Protein abundance in mouse NIH3T3 fibroblasts across branched-chain amino acid deprivation conditions (1 to 400 of 6814)

NIH3T3 cells, an immortalized mouse embryonic fibroblast line, were grown for 6 hours either in complete medium or in medium lacking leucine, isoleucine or valine, alone or in combination. Whole-cell lysates from all conditions are pooled here to describe the overall protein content of these cells. Leucine, isoleucine and valine are essential branched-chain amino acids that mammalian cells cannot make. Removing them slows protein synthesis through mTORC1 inhibition, GCN2 activation and ribosome stalling at the corresponding codons.

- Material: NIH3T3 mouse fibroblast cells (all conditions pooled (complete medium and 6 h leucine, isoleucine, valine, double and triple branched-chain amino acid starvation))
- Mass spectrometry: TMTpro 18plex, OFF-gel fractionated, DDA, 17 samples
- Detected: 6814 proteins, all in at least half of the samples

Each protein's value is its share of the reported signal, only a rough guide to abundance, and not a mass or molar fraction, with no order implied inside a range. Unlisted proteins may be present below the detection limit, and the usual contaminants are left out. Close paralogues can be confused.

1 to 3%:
symbol	name
Ahnak	AHNAK nucleoprotein (desmoyokin)
Eef1a1	Elongation factor 1-alpha 1
Plec	Plectin

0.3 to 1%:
gene_name	protein
Actb	Actin, cytoplasmic 1
Actn4	Alpha-actinin-4
Anxa2	Annexin A2
Cfl1	Cofilin-1
Eef2	Elongation factor 2
Eno1	Alpha-enolase
Flna	Filamin, alpha
Flnb	Filamin-B
H2bc14	Histone H2B type 1-M
H3f4	Histone H3
H4c1	Histone H4
Hsp90ab1	Heat shock protein HSP 90-beta
Hsp90b1	Endoplasmin
Hspa5	Endoplasmic reticulum chaperone BiP
Hspa8	Heat shock cognate 71 kDa protein
Hspd1	60 kDa heat shock protein, mitochondrial
Lmna	Prelamin-A/C
Msn	Moesin
Myh9	Myosin-9
Ncl	Nucleolin
Pkm	Pyruvate kinase PKM
Tuba1c	Tubulin alpha-1C chain
Vim	Vimentin
Ywhaz	14-3-3 protein zeta/delta

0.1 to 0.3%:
symbol	name
Aars1	Alanine--tRNA ligase, cytoplasmic
Acly	ATP-citrate synthase
Aco2	Aconitate hydratase, mitochondrial
Actn1	Alpha-actinin-1
Ahcy	Adenosylhomocysteinase
Aldoa	Fructose-bisphosphate aldolase
Anxa1	Annexin A1
Anxa3	Annexin A3
Anxa5	Annexin A5
Atp1a1	Sodium/potassium-transporting ATPase subunit alpha-1
Atp2a2	Sarcoplasmic/endoplasmic reticulum calcium ATPase 2
Atp5f1a	ATP synthase F(1) complex subunit alpha, mitochondrial
Atp5f1b	ATP synthase F(1) complex catalytic subunit beta, mitochondrial
Bzw1	eIF5-mimic protein 2
Calm2	Calmodulin-2
Calr	Calreticulin
Cand1	Cullin-associated NEDD8-dissociated protein 1
Canx	Calnexin
Cct2	T-complex protein 1 subunit beta
Cct3	T-complex protein 1 subunit gamma
Cct4	T-complex protein 1 subunit delta
Cct5	T-complex protein 1 subunit epsilon
Cct7	T-complex protein 1 subunit eta
Cct8	T-complex protein 1 subunit theta
Ckap4	Cytoskeleton-associated protein 4
Cltc	Clathrin heavy chain 1
Col6a3	Collagen, type VI, alpha 3
Csde1	Cold shock domain-containing protein E1
Ddb1	DNA damage-binding protein 1
Ddx21	Nucleolar RNA helicase 2
Ddx5	Probable ATP-dependent RNA helicase DDX5
Dhx9	RNA helicase
Dync1h1	Cytoplasmic dynein 1 heavy chain 1
Eef1g	Elongation factor 1-gamma
Eif3a	Eukaryotic translation initiation factor 3 subunit A
Eif4a1	Eukaryotic initiation factor 4A-I
Eif4g1	Eukaryotic translation initiation factor 4 gamma 1
Eif5a	Eukaryotic translation initiation factor 5A-1
Eprs1	Bifunctional glutamate/proline--tRNA ligase
Fasn	Fatty acid synthase
Fkbp4	Peptidyl-prolyl cis-trans isomerase FKBP4
Gapdh	Glyceraldehyde-3-phosphate dehydrogenase
Gm20390	Nucleoside diphosphate kinase
Got2	Aspartate aminotransferase, mitochondrial
Gpi	Glucose-6-phosphate isomerase
Gspt1	Eukaryotic peptide chain release factor GTP-binding subunit ERF3A
Gsto1	Glutathione S-transferase omega-1
Hdgf	Hepatoma-derived growth factor
Hdlbp	Vigilin
Hnrnpa1	Heterogeneous nuclear ribonucleoprotein A1
Hnrnpa2b1	Heterogeneous nuclear ribonucleoproteins A2/B1
Hnrnpc	Heterogeneous nuclear ribonucleoproteins C1/C2
Hnrnpk	Heterogeneous nuclear ribonucleoprotein K
Hnrnpm	Heterogeneous nuclear ribonucleoprotein M
Hnrnpu	Heterogeneous nuclear ribonucleoprotein U
Hsp90aa1	Heat shock protein HSP 90-alpha
Hspa4	Heat shock 70 kDa protein 4
Hspa9	Stress-70 protein, mitochondrial
Hspe1	10 kDa heat shock protein, mitochondrial
Hsph1	Heat shock protein 105 kDa
Igf2bp1	Insulin-like growth factor 2 mRNA-binding protein 1
Iqgap1	Ras GTPase-activating-like protein IQGAP1
Kpnb1	Importin subunit beta-1
Ldha	L-lactate dehydrogenase
Lgals1	Galectin-1
Lgals3	Galectin-3
Lmnb1	Lamin-B1
Lrpprc	Leucine-rich PPR motif-containing protein, mitochondrial
Mcm6	DNA replication licensing factor MCM6
Mdh2	Malate dehydrogenase, mitochondrial
Mybbp1a	Myb-binding protein 1A
Myh10	Myosin-10
Myof	Myoferlin
Nap1l1	Nucleosome assembly protein 1-like 1
Nono	Non-POU domain-containing octamer-binding protein
Npm1	Nucleophosmin
P4hb	Protein disulfide-isomerase
Pa2g4	Proliferation-associated protein 2G4
Pabpc1	Polyadenylate-binding protein 1
Pdia3	Protein disulfide-isomerase A3
Pgk1	Phosphoglycerate kinase 1
Ppia	Peptidyl-prolyl cis-trans isomerase A
Prdx1	Peroxiredoxin-1
Prpf8	Pre-mRNA-processing-splicing factor 8
Psmd1	26S proteasome non-ATPase regulatory subunit 1
Rab1a	Ras-related protein Rab-1A
Rack1	Small ribosomal subunit protein RACK1
Rars1	Arginine--tRNA ligase, cytoplasmic
Rpl10a	Large ribosomal subunit protein uL1
Rpl13	Large ribosomal subunit protein eL13
Rpl23a	Large ribosomal subunit protein uL23
Rpl26	Large ribosomal subunit protein uL24
Rpl3	Large ribosomal subunit protein uL3
Rpl5	Large ribosomal subunit protein uL18
Rpl6	Large ribosomal subunit protein eL6
Rplp0	Large ribosomal subunit protein uL10
Rpn1	Dolichyl-diphosphooligosaccharide--protein glycosyltransferase subunit 1
Rps10	Small ribosomal subunit protein eS10
Rps11	Small ribosomal subunit protein uS17
Rps13	Small ribosomal subunit protein uS15
Rps18	Small ribosomal subunit protein uS13
Rps2	Small ribosomal subunit protein uS5
Rps27a	Ubiquitin-ribosomal protein eS31 fusion protein
Rps3	Small ribosomal subunit protein uS3
Rps3a	Small ribosomal subunit protein eS1
Rps4x	Small ribosomal subunit protein eS4
Rps6	Small ribosomal subunit protein eS6
Rps9	Small ribosomal subunit protein uS4
Rpsa	Small ribosomal subunit protein uS2
Rrbp1	Ribosome-binding protein 1
S100a4	Protein S100-A4
S100a6	Protein S100-A6
Serbp1	SERPINE1 mRNA-binding protein 1
Serpinb6a	Serine (or cysteine) peptidase inhibitor, clade B, member 6a
Sfpq	Splicing factor, proline- and glutamine-rich
Slc25a3	Solute carrier family 25 member 3
Slc25a5	ADP/ATP translocase 2
Snrnp200	U5 small nuclear ribonucleoprotein 200 kDa helicase
Sptan1	Spectrin alpha chain, non-erythrocytic 1
Sptbn1	Spectrin beta chain, non-erythrocytic 1
Ssb	Lupus La protein homolog
Stip1	Stress-induced-phosphoprotein 1
Taldo1	Transaldolase
Tkt	Transketolase
Tln1	Talin-1
Top2a	DNA topoisomerase 2-alpha
Tpi1	Triosephosphate isomerase
Tpm2	Tropomyosin beta chain
Tpm3	Tropomyosin alpha-3 chain
Tpr	Nucleoprotein TPR
Tubb4b	Tubulin beta-4B chain
Vcl	Vinculin
Vcp	Transitional endoplasmic reticulum ATPase
Ywhae	14-3-3 protein epsilon

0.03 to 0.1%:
gene	protein_name
Abcb1b	ATP-dependent translocase ABCB1
Abce1	ATP-binding cassette sub-family E member 1
Abcf2	ATP-binding cassette sub-family F member 2
Acaca	Acetyl-CoA carboxylase 1
Ahnak2	AHNAK nucleoprotein 2
Ahsa1	Activator of 90 kDa heat shock protein ATPase homolog 1
Aldh2	Aldehyde dehydrogenase, mitochondrial
Anp32b	Acidic leucine-rich nuclear phosphoprotein 32 family member B
Anxa7	Annexin A7
Anxa8	Annexin A8
Ap2a2	AP-2 complex subunit alpha-2
Ap2b1	AP-2 complex subunit beta
Arf3	ADP-ribosylation factor 3
Arhgdia	Rho GDP-dissociation inhibitor 1
Arpc2	Actin-related protein 2/3 complex subunit 2
Atic	Bifunctional purine biosynthesis protein ATIC
Btf3	Transcription factor BTF3
Cacybp	Calcyclin-binding protein
Cad	CAD protein
Cald1	Caldesmon 1
Cap1	Adenylyl cyclase-associated protein 1
Cavin1	Caveolae-associated protein 1
Cbx3	Cbx3 protein
Cct6a	T-complex protein 1 subunit zeta
Cdk1	Cyclin-dependent kinase 1
Chd4	DNA helicase
Ckap5	Cytoskeleton-associated protein 5
Clic1	Chloride intracellular channel protein 1
Copa	Coatomer subunit alpha
Copb1	Coatomer subunit beta
Copb2	Coatomer subunit beta'
Cs	Citrate synthase, mitochondrial
Cse1l	Exportin-2
Ctnna1	Catenin alpha-1
Cttn	Src substrate cortactin
Cyb5r3	NADH-cytochrome b5 reductase 3
Cyp51a1	Lanosterol 14-alpha demethylase
Dars1	Aspartate--tRNA ligase, cytoplasmic
Ddx1	ATP-dependent RNA helicase DDX1
Ddx18	ATP-dependent RNA helicase DDX18
Ddx39a	ATP-dependent RNA helicase DDX39A
Ddx3x	ATP-dependent RNA helicase DDX3X
Dhx15	ATP-dependent RNA helicase DHX15
Dnaja1	DnaJ homolog subfamily A member 1
Dnmt1	DNA (cytosine-5)-methyltransferase 1
Dpp3	Dipeptidyl peptidase 3
Dstn	Destrin
Eea1	Early endosome antigen 1
Eef1b	Elongation factor 1-beta
Eef1d	Elongation factor 1-delta
Ehd1	EH domain-containing protein 1
Eif1a	Eukaryotic translation initiation factor 4C
Eif2s2	Eukaryotic translation initiation factor 2 subunit 2
Eif3b	Eukaryotic translation initiation factor 3 subunit B
Eif3c	Eukaryotic translation initiation factor 3 subunit C
Eif3d	Eukaryotic translation initiation factor 3 subunit D
Eif3h	Eukaryotic translation initiation factor 3 subunit H
Eif3l	Eukaryotic translation initiation factor 3 subunit L
Eif4b	Eukaryotic translation initiation factor 4B
Eif5b	Eukaryotic translation initiation factor 5B
Ephx1	Epoxide hydrolase 1
Fkbp10	Peptidyl-prolyl cis-trans isomerase FKBP10
Fkbp3	Peptidyl-prolyl cis-trans isomerase FKBP3
Fth1	Ferritin heavy chain
Fubp1	Far upstream element-binding protein 1
G6pdx	Glucose-6-phosphate 1-dehydrogenase X
Gars1	Glycine--tRNA ligase
Gcn1	Stalled ribosome sensor GCN1
Gdi2	Rab GDP dissociation inhibitor beta
Gls	Glutaminase kidney isoform, mitochondrial
Glud1	Glutamate dehydrogenase 1, mitochondrial
Gmps	GMP synthase [glutamine-hydrolyzing]
Gnai2	Guanine nucleotide-binding protein G(i) subunit alpha-2
Gpd2	Glycerol-3-phosphate dehydrogenase, mitochondrial
Gsn	Gelsolin
Hadh	Hydroxyacyl-coenzyme A dehydrogenase, mitochondrial
Hadha	Trifunctional enzyme subunit alpha, mitochondrial
Hk1	Hexokinase-1
Hmgb1	High mobility group protein B1
Hmgb2	High mobility group protein B2
Hnrnpa3	Heterogeneous nuclear ribonucleoprotein A3
Hnrnpab	Heterogeneous nuclear ribonucleoprotein A/B
Hnrnpd	Heterogeneous nuclear ribonucleoprotein D0
Hnrnpf	Heterogeneous nuclear ribonucleoprotein F
Hnrnpl	Heterogeneous nuclear ribonucleoprotein L
Hspa4l	Heat shock 70 kDa protein 4L
Hyou1	Hypoxia up-regulated protein 1
Iap	IgE-binding protein
Iars1	Isoleucine--tRNA ligase, cytoplasmic
Immt	MICOS complex subunit Mic60
Impdh2	Inosine-5'-monophosphate dehydrogenase 2
Ipo5	Importin-5
Itgb1	Integrin beta-1
Kars	Lysine--tRNA ligase
Khdrbs1	KH domain-containing, RNA-binding, signal transduction-associated protein 1
Khsrp	Far upstream element-binding protein 2
Kif5b	Kinesin-1 heavy chain
Kpna2	Importin subunit alpha-1
Ktn1	Kinectin
Lamb1	Laminin subunit beta-1
Lamc1	Laminin subunit gamma-1
Lap3	Cytosol aminopeptidase
Lars1	Leucine--tRNA ligase, cytoplasmic
Lasp1	LIM and SH3 domain protein 1
Lrp1	Prolow-density lipoprotein receptor-related protein 1
Lrrc59	Leucine-rich repeat-containing protein 59
Lrrfip1	Leucine-rich repeat flightless-interacting protein 1
Macf1	Microtubule-actin cross-linking factor 1, isoforms 1/2/3/4
Map1b	Microtubule-associated protein 1B
Matr3	Matrin-3
Mcm2	DNA replication licensing factor MCM2
Mcm4	DNA replication licensing factor MCM4
Mdh1	Malate dehydrogenase, cytoplasmic
Mki67	Proliferation marker protein Ki-67
Mtap	S-methyl-5'-thioadenosine phosphorylase
Mthfd1	C-1-tetrahydrofolate synthase, cytoplasmic
Mthfd1l	Monofunctional C1-tetrahydrofolate synthase, mitochondrial
Myl6	Myosin light polypeptide 6
Myo1c	Unconventional myosin-Ic
Naa15	N-alpha-acetyltransferase 15, NatA auxiliary subunit
Nars1	Asparagine--tRNA ligase, cytoplasmic
Nasp	Nuclear autoantigenic sperm protein
Nedd4	E3 ubiquitin-protein ligase NEDD4
Niban2	Protein Niban 2
Nop56	Nucleolar protein 56
Npepps	Puromycin-sensitive aminopeptidase
Nudc	Nuclear migration protein nudC
Numa1	Nuclear mitotic apparatus protein 1
Ola1	Obg-like ATPase 1
P4ha1	Prolyl 4-hydroxylase subunit alpha-1
Paics	Bifunctional phosphoribosylaminoimidazole carboxylase/phosphoribosylaminoimidazole succinocarboxamide synthetase
Pcbp1	Poly(rC)-binding protein 1
Pcna	Proliferating cell nuclear antigen
Pdcd6ip	Programmed cell death 6-interacting protein
Pdia4	Protein disulfide-isomerase A4
Pdia6	Protein disulfide-isomerase A6
Pgam1	Phosphoglycerate mutase 1
Pgd	6-phosphogluconate dehydrogenase, decarboxylating
Phb2	Prohibitin-2
Phgdh	D-3-phosphoglycerate dehydrogenase
Pitrm1	Presequence protease, mitochondrial
Pls3	Plastin-3
Ppa1	Inorganic pyrophosphatase
Ppid	Peptidyl-prolyl cis-trans isomerase D
Ppp2r1a	Serine/threonine-protein phosphatase 2A 65 kDa regulatory subunit A alpha isoform
Prdx2	Peroxiredoxin-2
Prdx6	Peroxiredoxin-6
Prep	Prolyl endopeptidase
Prrc2c	Protein PRRC2C
Psat1	Phosphoserine aminotransferase
Psma3	Proteasome subunit alpha type-3
Psma4	Proteasome subunit alpha type-4
Psmc1	26S proteasome regulatory subunit 4
Psmc2	26S proteasome regulatory subunit 7
Psmc3	26S proteasome regulatory subunit 6A
Psmc4	26S proteasome regulatory subunit 6B
Psmc6	26S proteasome regulatory subunit 10B
Psmd11	26S proteasome non-ATPase regulatory subunit 11
Psmd12	26S proteasome non-ATPase regulatory subunit 12
Psmd2	26S proteasome non-ATPase regulatory subunit 2
Psmd6	26S proteasome non-ATPase regulatory subunit 6
Rac1	Ras-related C3 botulinum toxin substrate 1
Rad23b	UV excision repair protein RAD23 homolog B
Rai14	Ankycorbin
Raly	RNA-binding protein Raly
Ranbp2	E3 SUMO-protein ligase RanBP2
Rbbp7	Histone-binding protein RBBP7
Rbmxl1	RNA binding motif protein, X-linked-like-1
Rnh1	Ribonuclease inhibitor
Rock2	Rho-associated protein kinase 2
Rpl10	60S ribosomal protein L10
Rpl12	Large ribosomal subunit protein uL11
Rpl14	Large ribosomal subunit protein eL14
Rpl15	Large ribosomal subunit protein eL15
Rpl17	Large ribosomal subunit protein uL22
Rpl18	Large ribosomal subunit protein eL18
Rpl21	Large ribosomal subunit protein eL21
Rpl24	Large ribosomal subunit protein eL24
Rpl30	Large ribosomal subunit protein eL30
Rpl35	Large ribosomal subunit protein uL29
Rpl4	Large ribosomal subunit protein uL4
Rpl7	Large ribosomal subunit protein uL30
Rpl7a	Large ribosomal subunit protein eL8
Rpl8	Large ribosomal subunit protein uL2
Rplp2	Large ribosomal subunit protein P2
Rpn2	Dolichyl-diphosphooligosaccharide--protein glycosyltransferase subunit 2
Rps20	Small ribosomal subunit protein uS10
Rps7	Small ribosomal subunit protein eS7
Rsl1d1	Ribosomal L1 domain-containing protein 1
Rtcb	RNA-splicing ligase RtcB homolog
Rtn4	Reticulon-4
S100a11	Protein S100-A11
Safb	Scaffold attachment factor B1
Sars	serine--tRNA ligase
Sec31a	Protein transport protein Sec31A
Septin2	Septin-2
Septin9	Septin-9
Serpinh1	Serpin H1
Sf3b1	Splicing factor 3B subunit 1
Sf3b2	Splicing factor 3B subunit 2
Sf3b3	Splicing factor 3B subunit 3
Shmt2	Serine hydroxymethyltransferase, mitochondrial
Slc3a2	Amino acid transporter heavy chain SLC3A2
Slk	STE20-like serine/threonine-protein kinase
Smarca5	SWI/SNF-related matrix-associated actin-dependent regulator of chromatin subfamily A member 5
Smc2	Structural maintenance of chromosomes protein 2
Smc4	Structural maintenance of chromosomes protein 4
Snd1	Staphylococcal nuclease domain-containing protein 1
Srsf1	Serine/arginine-rich splicing factor 1
Srsf6	Serine/arginine-rich splicing factor 6
St13	Hsc70-interacting protein
Stmn1	Stathmin
Strap	Serine-threonine kinase receptor-associated protein
Supt16	FACT complex subunit
Syncrip	Heterogeneous nuclear ribonucleoprotein Q
Tagln2	Transgelin-2
Tars1	Threonine--tRNA ligase 1, cytoplasmic
Tcp1	T-complex protein 1 subunit alpha
Tfrc	Transferrin receptor protein 1
Thrap3	Thyroid hormone receptor-associated protein 3
Tomm70	Mitochondrial import receptor subunit TOM70
Top1	DNA topoisomerase 1
Tpm4	Tropomyosin alpha-4 chain
Tpp2	Tripeptidyl-peptidase 2
Tpt1	Translationally-controlled tumor protein
Trim28	Transcription intermediary factor 1-beta
Tufm	Elongation factor Tu, mitochondrial
Uap1l1	UDP-N-acetylhexosamine pyrophosphorylase-like protein 1
Uba1	Ubiquitin-like modifier-activating enzyme 1
Ugdh	UDP-glucose 6-dehydrogenase
Uggt1	UDP-glucose:glycoprotein glucosyltransferase 1
Vars1	Valine--tRNA ligase
Vdac1	Non-selective voltage-gated ion channel VDAC1
Vdac2	Voltage-dependent anion-selective channel protein 2
Wdr1	WD repeat-containing protein 1
Xpo1	Exportin-1
Yars1	Tyrosine--tRNA ligase, cytoplasmic
Ywhah	14-3-3 protein eta
Ywhaq	14-3-3 protein theta

Large scaffold and cytoskeletal proteins lead the list: AHNAK, plectin, non-muscle myosin-9, vimentin and filamins, which fits a mesenchymal, vimentin-rich fibroblast. Translation elongation factors (EEF1A1, EEF2), HSP70 and HSP90 chaperones, histones and glycolytic enzymes are prominent among the remaining top entries. Values are each protein's share of total measured intensity, not absolute amounts, and the replicates are repeat cultures of a single cell line.